**Flavobacterium johnsoniae Fjoh_1064 Nucleotidyl transferase**

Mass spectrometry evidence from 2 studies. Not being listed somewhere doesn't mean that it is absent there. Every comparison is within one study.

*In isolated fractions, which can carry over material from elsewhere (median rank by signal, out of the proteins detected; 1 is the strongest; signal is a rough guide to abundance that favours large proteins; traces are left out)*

* cultured cells, culture medium: rank 220 of 1200 (1 study)
* cultured cells, soluble fraction: rank 350 of 2400 (1 study)
* cultured cells, outer membrane: rank 490 of 1800 (1 study)